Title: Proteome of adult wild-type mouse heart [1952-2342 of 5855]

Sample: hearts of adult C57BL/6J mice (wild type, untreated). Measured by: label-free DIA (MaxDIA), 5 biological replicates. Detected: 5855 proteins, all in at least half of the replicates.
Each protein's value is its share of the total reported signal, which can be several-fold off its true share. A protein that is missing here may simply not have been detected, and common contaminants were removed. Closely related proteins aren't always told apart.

rank,gene_name,name,abundance (ppm)
1952,Nploc4,Nuclear protein localization protein 4 homolog,18
1953,Plcd1,"1-phosphatidylinositol 4,5-bisphosphate phosphodiesterase delta-1",18
1954,Fn3k,Fructosamine-3-kinase,18
1955,Triobp,TRIO and F-actin-binding protein,18
1956,Prpf31,U4/U6 small nuclear ribonucleoprotein Prp31,18
1957,Hdhd3,Haloacid dehalogenase-like hydrolase domain-containing protein 3,18
1958,Hscb,Iron-sulfur cluster co-chaperone protein HscB,18
1959,Hcfc1,Host cell factor 1,18
1960,Smim20,Small integral membrane protein 20,18
1961,Dnm2,Dynamin-2,18
1962,Trdn,Triadin,18
1963,Eif4h,Eukaryotic translation initiation factor 4H,18
1964,Hint3,Adenosine 5'-monophosphoramidase HINT3,18
1965,Slc12a7,Solute carrier family 12 member 7,18
1966,Yars1,"Tyrosine--tRNA ligase, cytoplasmic",18
1967,Eefsec,Selenocysteine-specific elongation factor,18
1968,Smarcd3,SWI/SNF-related matrix-associated actin-dependent regulator of chromatin subfamily D member 3,18
1969,Akap6,A-kinase anchor protein 6,18
1970,Epb41l3,Band 4.1-like protein 3,18
1971,Sars2,"Serine--tRNA ligase, mitochondrial",18
1972,Hmga1,High mobility group protein HMG-I/HMG-Y,18
1973,Mrpl19,Large ribosomal subunit protein bL19m,18
1974,Rabgap1l,Rab GTPase-activating protein 1-like,18
1975,Snap23,Synaptosomal-associated protein 23,18
1976,C5,Complement C5,18
1977,Map4k4,non-specific serine/threonine protein kinase,18
1978,Tfg,TFG protein,18
1979,Recql5,ATP-dependent DNA helicase Q5,18
1980,Lyrm7,Complex III assembly factor LYRM7,18
1981,Mrpl39,Large ribosomal subunit protein mL39,18
1982,Dhx9,ATP-dependent RNA helicase A,18
1983,Cul5,Cullin-5,18
1984,Lrpap1,Alpha-2-macroglobulin receptor-associated protein,18
1985,Cep68,Centrosomal protein of 68 kDa,18
1986,Pls3,Plastin-3,18
1987,Lemd3,Inner nuclear membrane protein Man1,18
1988,Mrpl46,Large ribosomal subunit protein mL46,17
1989,Endod1,Endonuclease domain-containing 1 protein,17
1990,Bckdk,Branched-chain alpha-ketoacid dehydrogenase kinase,17
1991,Hars2,"Histidine--tRNA ligase, mitochondrial",17
1992,Irag1,"Inositol 1,4,5-triphosphate receptor associated 1",17
1993,Sipa1,Signal-induced proliferation-associated protein 1,17
1994,Denr,Density-regulated protein,17
1995,Scn5a,Sodium channel protein type 5 subunit alpha,17
1996,Cops6,COP9 signalosome complex subunit 6,17
1997,A1bg,Alpha-1B-glycoprotein,17
1998,Aldh9a1,4-trimethylaminobutyraldehyde dehydrogenase,17
1999,Hip1,Huntingtin-interacting protein 1,17
2000,Timm29,Mitochondrial import inner membrane translocase subunit Tim29,17
2001,Glul,Glutamine synthetase,17
2002,Eif1/Eif1b,Eukaryotic translation initiation factor 1,17
2003,Abcb9,ABC-type oligopeptide transporter ABCB9,17
2004,Hspbp1,Hsp70-binding protein 1,17
2005,Pfas,Phosphoribosylformylglycinamidine synthase,17
2006,Hnrnpf,Heterogeneous nuclear ribonucleoprotein F,17
2007,Pde4d,"3',5'-cyclic-AMP phosphodiesterase 4D",17
2008,Dnajb4,DnaJ homolog subfamily B member 4,17
2009,Ruvbl2,RuvB-like 2,17
2010,F13a1,Coagulation factor XIII A chain,17
2011,Srprb,Signal recognition particle receptor subunit beta,17
2012,Map2k4,Dual specificity mitogen-activated protein kinase kinase 4,17
2013,Xpnpep1,Xaa-Pro aminopeptidase 1,17
2014,Mtrex,Exosome RNA helicase MTR4,17
2015,Atp11a,Phospholipid-transporting ATPase IH,17
2016,Arpc1a,Actin-related protein 2/3 complex subunit 1A,17
2017,Mypn,Myopalladin,17
2018,Nudc,Nuclear migration protein nudC,17
2019,Myzap,Myocardial zonula adherens protein,17
2020,Cd47,Leukocyte surface antigen CD47,17
2021,Vwf,von Willebrand factor,17
2022,Sh3bgrl,Adapter Sh3bgrl,17
2023,Ptcd3,Small ribosomal subunit protein mS39,17
2024,Thy1,Thy-1 membrane glycoprotein,17
2025,Nme1,Nucleoside diphosphate kinase A,17
2026,Eif3k,Eukaryotic translation initiation factor 3 subunit K,17
2027,Flnb,Filamin-B,17
2028,H2ax,Histone H2AX,17
2029,Casp6,Caspase-6,17
2030,Ankhd1,Ankyrin repeat and KH domain containing 1,17
2031,Limch1,LIM and calponin homology domains-containing protein 1,17
2032,Slc25a22,Mitochondrial glutamate carrier 1,17
2033,Tmem11,"Transmembrane protein 11, mitochondrial",17
2034,Rpl36,Large ribosomal subunit protein eL36,17
2035,Fermt3,Fermitin family homolog 3,17
2036,Gspt1,Eukaryotic peptide chain release factor GTP-binding subunit ERF3A,17
2037,Abhd12,Lysophosphatidylserine lipase ABHD12,17
2038,Chd4,Chromodomain-helicase-DNA-binding protein 4,17
2039,Ranbp1,Ran-specific GTPase-activating protein,16
2040,Umps,Uridine 5'-monophosphate synthase,16
2041,Nt5e,5'-nucleotidase,16
2042,Coro1c,Coronin-1C,16
2043,Pdia5,Protein disulfide-isomerase A5,16
2044,Slc30a9,"Proton-coupled zinc antiporter SLC30A9, mitochondrial",16
2045,Nbr1,Next to BRCA1 gene 1 protein,16
2046,Abca9,ATP-binding cassette sub-family A member 9,16
2047,Gsk3b,Glycogen synthase kinase-3 beta,16
2048,Lcp1,Plastin-2,16
2049,Ate1,Arginyl-tRNA--protein transferase 1,16
2050,Dcun1d2,DCN1-like protein 2,16
2051,Cops5,COP9 signalosome complex subunit 5,16
2052,Rpl36a,Large ribosomal subunit protein eL42,16
2053,Asb2,Ankyrin repeat and SOCS box protein 2,16
2054,Bcap31,B-cell receptor-associated protein 31,16
2055,Ca3,Carbonic anhydrase 3,16
2056,Itsn2,Intersectin-2,16
2057,Cnpy2,Protein canopy homolog 2,16
2058,Dnm1,Dynamin-1,16
2059,Tango2,Transport and Golgi organization 2 homolog,16
2060,Caprin1,Caprin-1,16
2061,Snd1,Staphylococcal nuclease domain-containing protein 1,16
2062,Capn1,Calpain-1 catalytic subunit,16
2063,Rpl32,Large ribosomal subunit protein eL32,16
2064,Mrpl41,Large ribosomal subunit protein mL41,16
2065,Tecrl,"Trans-2,3-enoyl-CoA reductase-like",16
2066,Pin1,Peptidyl-prolyl cis-trans isomerase NIMA-interacting 1,16
2067,Qki,KH domain-containing RNA-binding protein QKI,16
2068,Iah1,Isoamyl acetate-hydrolyzing esterase 1 homolog,16
2069,Zzef1,Zinc finger ZZ-type and EF-hand domain-containing protein 1,16
2070,Ppp1r12a,Protein phosphatase 1 regulatory subunit 12A,16
2071,Ctps1,CTP synthase 1,16
2072,Gvin1,Interferon-induced very large GTPase 1,16
2073,Nos3,Nitric oxide synthase 3,16
2074,Mrps5,Small ribosomal subunit protein uS5m,16
2075,Efhd2,EF-hand domain-containing protein D2,16
2076,Eif4e,Eukaryotic translation initiation factor 4E,16
2077,Rasip1,Ras-interacting protein 1,16
2078,Sec22b,Vesicle-trafficking protein SEC22b,16
2079,Hp1bp3,Heterochromatin protein 1-binding protein 3,16
2080,Cops7a,COP9 signalosome complex subunit 7a,16
2081,Dpt,Dermatopontin,16
2082,Trnt1,"CCA tRNA nucleotidyltransferase 1, mitochondrial",16
2083,Kif1b,Kinesin-like protein KIF1B,16
2084,Adck1,AarF domain-containing protein kinase 1,16
2085,Gpaa1,GPI-anchor transamidase component GPAA1,16
2086,Mrpl40,Large ribosomal subunit protein mL40,16
2087,Cox7a2l,"Cytochrome c oxidase subunit 7A2-like, mitochondrial",16
2088,Elp4,Elongator complex protein 4,16
2089,Ccdc85c,Coiled-coil domain-containing protein 85C,16
2090,Sync,Syncoilin,16
2091,Arpc5,Actin-related protein 2/3 complex subunit 5,16
2092,Arhgef1,Rho guanine nucleotide exchange factor 1,16
2093,Clpb,Mitochondrial disaggregase,16
2094,Mterf4,"Transcription termination factor 4, mitochondrial",16
2095,Rbm24/Rbm38,RNA-binding protein 24,16
2096,Acsf3,"Malonate--CoA ligase ACSF3, mitochondrial",16
2097,Prelid2,PRELI domain-containing protein 2,16
2098,Mrpl9,Large ribosomal subunit protein bL9m,16
2099,Nosip,Nitric oxide synthase-interacting protein,16
2100,Arcn1,Coatomer subunit delta,16
2101,Tiprl,TIP41-like protein,16
2102,Fmod,Fibromodulin,16
2103,Dnajc19,Mitochondrial import inner membrane translocase subunit TIM14,16
2104,Myl12b,Myosin regulatory light chain 12B,16
2105,Yars2,"Tyrosine--tRNA ligase, mitochondrial",16
2106,Apoa2,Apolipoprotein A-II,16
2107,Mrpl58,Large ribosomal subunit protein mL62,16
2108,Lrrc47,Leucine-rich repeat-containing protein 47,16
2109,Igkv10-96,Ig kappa chain V-V region HP 93G7,16
2110,Ccar1,Cell division cycle and apoptosis regulator protein 1,16
2111,Mrpl1,Large ribosomal subunit protein uL1m,16
2112,Mrps16,Small ribosomal subunit protein bS16m,16
2113,Emc1,ER membrane protein complex subunit 1,16
2114,Galk1,Galactokinase,15
2115,Itih5,Inter-alpha-trypsin inhibitor heavy chain H5,15
2116,Pfdn5,Prefoldin subunit 5,15
2117,Psmd5,26S proteasome non-ATPase regulatory subunit 5,15
2118,Nars1,"Asparagine--tRNA ligase, cytoplasmic",15
2119,Micos10,MICOS complex subunit Mic10,15
2120,Uckl1,Uridine-cytidine kinase-like 1,15
2121,Bri3bp,BRI3-binding protein,15
2122,Fyco1,FYVE and coiled-coil domain-containing protein 1,15
2123,Tom1l2,TOM1-like protein 2,15
2124,Htt,Huntingtin,15
2125,Mtif2,"Translation initiation factor IF-2, mitochondrial",15
2126,Diablo,Diablo IAP-binding mitochondrial protein,15
2127,Larp4b,La-related protein 4B,15
2128,Prxl2a,Peroxiredoxin-like 2A,15
2129,Adprh,ADP-ribosylhydrolase ARH1,15
2130,Ccdc51,Mitochondrial potassium channel,15
2131,Parva,Alpha-parvin,15
2132,Sri,Sorcin,15
2133,Hmox2,Heme oxygenase 2,15
2134,Rab5a,Ras-related protein Rab-5A,15
2135,Mars1,"Methionine--tRNA ligase, cytoplasmic",15
2136,Rpl37a,Large ribosomal subunit protein eL43,15
2137,Tmed2,Transmembrane emp24 domain-containing protein 2,15
2138,Pnpt1,"Polyribonucleotide nucleotidyltransferase 1, mitochondrial",15
2139,Surf1,Surfeit locus protein 1,15
2140,Mbl1,Mannose-binding protein A,15
2141,Timm22,Mitochondrial import inner membrane translocase subunit Tim22,15
2142,Eif4a3,Eukaryotic initiation factor 4A-III,15
2143,Lifr,Leukemia inhibitory factor receptor,15
2144,Isca1,"Iron-sulfur cluster assembly 1 homolog, mitochondrial",15
2145,Aspn,Asporin,15
2146,Akr1e2,"1,5-anhydro-D-fructose reductase",15
2147,Dut,Deoxyuridine 5'-triphosphate nucleotidohydrolase,15
2148,Kank2,KN motif and ankyrin repeat domain-containing protein 2,15
2149,Emc7,Endoplasmic reticulum membrane protein complex subunit 7,15
2150,Mrpl27,Large ribosomal subunit protein bL27m,15
2151,Tha1,L-threonine aldolase,15
2152,Ptpa,Serine/threonine-protein phosphatase 2A activator,15
2153,Pitpna,Phosphatidylinositol transfer protein alpha isoform,15
2154,Bub3,Mitotic checkpoint protein BUB3,15
2155,Fmc1,Protein FMC1 homolog,15
2156,Hdhd5,Haloacid dehalogenase-like hydrolase domain-containing 5,15
2157,Alpl,"Alkaline phosphatase, tissue-nonspecific isozyme",15
2158,Cnn1,Calponin-1,15
2159,Surf4,Surfeit locus protein 4,15
2160,Clpx,"ATP-dependent clpX-like chaperone, mitochondrial",15
2161,Stx11,Syntaxin-11,15
2162,Ap2b1,AP-2 complex subunit beta,15
2163,Dip2b,Disco-interacting protein 2 homolog B,15
2164,Mrps6,Small ribosomal subunit protein bS6m,15
2165,Mtus1,Microtubule-associated tumor suppressor 1 homolog,15
2166,Pcyt2,Ethanolamine-phosphate cytidylyltransferase,15
2167,Mrps17,Small ribosomal subunit protein uS17m,15
2168,Tra2b,Transformer-2 protein homolog beta,15
2169,Igkv8-28,Immunoglobulin kappa variable 8-28,15
2170,Coro1b,Coronin-1B,15
2171,Pdk3,"[Pyruvate dehydrogenase (acetyl-transferring)] kinase isozyme 3, mitochondrial",15
2172,Memo1,Protein MEMO1,15
2173,Cstb,Cystatin-B,15
2174,Mat2a,S-adenosylmethionine synthase isoform type-2,15
2175,Ssrp1,FACT complex subunit SSRP1,15
2176,Ubr2,E3 ubiquitin-protein ligase UBR2,15
2177,Trim63,E3 ubiquitin-protein ligase TRIM63,15
2178,Alyref,THO complex subunit 4,15
2179,Ecm1,Extracellular matrix protein 1,15
2180,Abhd10,"Palmitoyl-protein thioesterase ABHD10, mitochondrial",15
2181,Pik3cb,"Phosphatidylinositol 4,5-bisphosphate 3-kinase catalytic subunit beta isoform",15
2182,Czib,CXXC motif containing zinc binding protein,15
2183,Sypl1,Synaptophysin-like protein 1,15
2184,Igkv1-117,Ig kappa chain V-II region 26-10,15
2185,Tmem43,Transmembrane protein 43,15
2186,Mup14,Major urinary protein 12,15
2187,Ddx19a,ATP-dependent RNA helicase DDX19A,15
2188,Mrpl28,Large ribosomal subunit protein bL28m,15
2189,Pcyox1,Prenylcysteine oxidase 1,15
2190,Pithd1,PITH domain-containing protein 1,15
2191,Abcb7,"Iron-sulfur clusters transporter ABCB7, mitochondrial",15
2192,Ppme1,Protein phosphatase methylesterase 1,15
2193,Hyou1,Hypoxia up-regulated protein 1,15
2194,Mrps21,Small ribosomal subunit protein bS21m,15
2195,Mrpl48,Large ribosomal subunit protein mL48,15
2196,Btf3l4,Transcription factor BTF3 homolog 4,15
2197,Copg2,Coatomer subunit gamma-2,15
2198,Arl1,ADP-ribosylation factor-like protein 1,15
2199,Lman1,Protein ERGIC-53,15
2200,Eif3b,Eukaryotic translation initiation factor 3 subunit B,14
2201,Trappc6b,Trafficking protein particle complex subunit 6B,14
2202,Lamp1,Lysosome-associated membrane glycoprotein 1,14
2203,Uvrag,UV radiation resistance-associated protein,14
2204,Mcts1,Malignant T-cell-amplified sequence 1,14
2205,Ap3d1,AP-3 complex subunit delta-1,14
2206,Rbm8a,RNA-binding protein 8A,14
2207,Galt,Galactose-1-phosphate uridylyltransferase,14
2208,Tor1aip1,Torsin-1A-interacting protein 1,14
2209,Dmac1,Distal membrane-arm assembly complex protein 1,14
2210,Vps53,Vacuolar protein sorting-associated protein 53 homolog,14
2211,Arpp19,cAMP-regulated phosphoprotein 19,14
2212,Mien1,Migration and invasion enhancer 1,14
2213,Dido1,Death-inducer obliterator 1,14
2214,Aarsd1,Alanyl-tRNA editing protein Aarsd1,14
2215,Ldhd,"Probable D-lactate dehydrogenase, mitochondrial",14
2216,Pdxk,Pyridoxal kinase,14
2217,Nudt13,"NAD(P)H pyrophosphatase NUDT13, mitochondrial",14
2218,Gsta3,Glutathione S-transferase A3,14
2219,Cobll1,Cordon-bleu protein-like 1,14
2220,Itpkb,Kinase,14
2221,Ndufaf1,"Complex I intermediate-associated protein 30, mitochondrial",14
2222,Gga1,ADP-ribosylation factor-binding protein GGA1,14
2223,Hnrnpr,Heterogeneous nuclear ribonucleoprotein Q,14
2224,Pecam1,Platelet endothelial cell adhesion molecule,14
2225,Asl,Argininosuccinate lyase,14
2226,Cops3,COP9 signalosome complex subunit 3,14
2227,Ctbp2,C-terminal-binding protein 2,14
2228,Mrps2,Small ribosomal subunit protein uS2m,14
2229,Tsg101,Tumor susceptibility gene 101 protein,14
2230,Pex16,Peroxisomal membrane protein PEX16,14
2231,Mfn2,Mitofusin-2,14
2232,Mark2,Serine/threonine-protein kinase MARK2,14
2233,Hmbs,Porphobilinogen deaminase,14
2234,Tmlhe,"Trimethyllysine dioxygenase, mitochondrial",14
2235,Hars1,"Histidine--tRNA ligase, cytoplasmic",14
2236,Pxn,Paxillin,14
2237,Ltbp1,Latent-transforming growth factor beta-binding protein 1,14
2238,Msi2,RNA-binding protein Musashi homolog 2,14
2239,Snx21,Sorting nexin-21,14
2240,Ganab,Neutral alpha-glucosidase AB,14
2241,Srsf4,Serine/arginine-rich splicing factor 4,14
2242,Unc13d,Protein unc-13 homolog D,14
2243,Snrpd2,Small nuclear ribonucleoprotein Sm D2,14
2244,As3mt,Arsenite methyltransferase,14
2245,Gmps,GMP synthase [glutamine-hydrolyzing],14
2246,Sec61a1,Protein transport protein Sec61 subunit alpha isoform 1,14
2247,Flii,Protein flightless-1 homolog,14
2248,Dnajc13,DnaJ heat shock protein family (Hsp40) member C13,14
2249,Lrrc10,Leucine-rich repeat-containing protein 10,14
2250,Cygb,Cytoglobin,14
2251,Celf1,CUGBP Elav-like family member 1,14
2252,Ipo7,Importin-7,14
2253,Phyhd1,Phytanoyl-CoA dioxygenase domain-containing protein 1,14
2254,Niban2,Protein Niban 2,14
2255,Timm23,Mitochondrial import inner membrane translocase subunit Tim23,14
2256,Cpt1a,"Carnitine O-palmitoyltransferase 1, liver isoform",14
2257,Cpped1,Serine/threonine-protein phosphatase CPPED1,14
2258,Tax1bp3,Tax1-binding protein 3,14
2259,Gda,Guanine deaminase,14
2260,Slk,STE20-like serine/threonine-protein kinase,14
2261,Lpp,Lipoma-preferred partner homolog,14
2262,Eif3m,Eukaryotic translation initiation factor 3 subunit M,14
2263,Ykt6,Synaptobrevin homolog YKT6,14
2264,Lhpp,Phospholysine phosphohistidine inorganic pyrophosphate phosphatase,14
2265,Ssr1,Translocon-associated protein subunit alpha,14
2266,Elp1,Elongator complex protein 1,14
2267,Ampd3,AMP deaminase 3,14
2268,Lancl1,Glutathione S-transferase LANCL1,14
2269,Hpcal1/Hpca,Hippocalcin-like protein 1,14
2270,Sgta,Small glutamine-rich tetratricopeptide repeat-containing protein alpha,14
2271,Ctbp1,C-terminal-binding protein 1,14
2272,Cd81,CD81 antigen,14
2273,Capg,Macrophage-capping protein,14
2274,Sh2d4a,SH2 domain-containing protein 4A,14
2275,Cyria,CYFIP-related Rac1 interactor A,14
2276,Card19,Caspase recruitment domain-containing protein 19,14
2277,Lactb,"Serine beta-lactamase-like protein LACTB, mitochondrial",14
2278,Ifi47,GTP-binding protein,14
2279,Abca17,ATP-binding cassette sub-family A member 17,14
2280,Lyn,Tyrosine-protein kinase Lyn,14
2281,Pex26,Peroxisome assembly protein 26,14
2282,Vasp,Vasodilator-stimulated phosphoprotein,14
2283,Mrps34,Small ribosomal subunit protein mS34,14
2284,Mrpl17,Large ribosomal subunit protein bL17m,14
2285,Dpysl3,Dihydropyrimidinase-related protein 3,14
2286,Homer1,Homer protein homolog 1,14
2287,Ap2s1,AP-2 complex subunit sigma,14
2288,Fadd,FAS-associated death domain protein,14
2289,Vps16,Vacuolar protein sorting-associated protein 16 homolog,14
2290,Poldip2,Polymerase delta-interacting protein 2,14
2291,Chmp4b,Charged multivesicular body protein 4b,14
2292,Mrpl13,Large ribosomal subunit protein uL13m,14
2293,Erp29,Endoplasmic reticulum resident protein 29,14
2294,Cse1l,Exportin-2,14
2295,Afm,Afamin,14
2296,Tinagl1,Tubulointerstitial nephritis antigen-like,14
2297,Itgb5,Integrin beta-5,13
2298,Phykpl,5-phosphohydroxy-L-lysine phospho-lyase,13
2299,Stx7,Syntaxin-7,13
2300,Uchl5,Ubiquitin carboxyl-terminal hydrolase isozyme L5,13
2301,Lrrc40,Leucine-rich repeat-containing protein 40,13
2302,Mapre3,Microtubule-associated protein RP/EB family member 3,13
2303,Hook3,Protein Hook homolog 3,13
2304,Pcp4l1,Purkinje cell protein 4-like protein 1,13
2305,Xpot,Exportin-T,13
2306,Pgap1,GPI inositol-deacylase,13
2307,Myof,Myoferlin,13
2308,Arhgef7,Rho guanine nucleotide exchange factor 7,13
2309,Por,NADPH--cytochrome P450 reductase,13
2310,Ddx17,Probable ATP-dependent RNA helicase DDX17,13
2311,Bicd2,Protein bicaudal D homolog 2,13
2312,Arhgef6,Rho guanine nucleotide exchange factor 6,13
2313,Creg1,Protein CREG1,13
2314,Cttnbp2nl,CTTNBP2 N-terminal-like protein,13
2315,Abcd3,ATP-binding cassette sub-family D member 3,13
2316,Aup1,Lipid droplet-regulating VLDL assembly factor AUP1,13
2317,Safb,Scaffold attachment factor B1,13
2318,Lbr,Delta(14)-sterol reductase LBR,13
2319,Fkbp2,Peptidyl-prolyl cis-trans isomerase FKBP2,13
2320,Mrpl57,Large ribosomal subunit protein mL63,13
2321,Bnip3,BCL2/adenovirus E1B 19 kDa protein-interacting protein 3,13
2322,Ubash3b,Ubiquitin-associated and SH3 domain-containing protein B,13
2323,Lclat1,Lysocardiolipin acyltransferase 1,13
2324,Aasdhppt,L-aminoadipate-semialdehyde dehydrogenase-phosphopantetheinyl transferase,13
2325,Hace1,E3 ubiquitin-protein ligase HACE1,13
2326,Cbr2,Carbonyl reductase [NADPH] 2,13
2327,Sec23a,Protein transport protein Sec23A,13
2328,Dab2,Disabled homolog 2,13
2329,Vps4b,Vacuolar protein sorting-associated protein 4B,13
2330,Wbp2,WW domain-binding protein 2,13
2331,Col14a1,Collagen alpha-1(XIV) chain,13
2332,Abhd14b,Putative protein-lysine deacylase ABHD14B,13
2333,Comtd1,Catechol O-methyltransferase domain-containing protein 1,13
2334,Taok1,Serine/threonine-protein kinase TAO1,13
2335,Sncg,Gamma-synuclein,13
2336,Polr2g,DNA-directed RNA polymerase II subunit RPB7,13
2337,Tm9sf2,Transmembrane 9 superfamily member 2,13
2338,Cltb,Clathrin light chain B,13
2339,Ndrg1,Protein NDRG1,13
2340,Tppp,Tubulin polymerization-promoting protein,13
2341,Cdh23,Cadherin-23,13
2342,Ppp1r2,Protein phosphatase inhibitor 2,13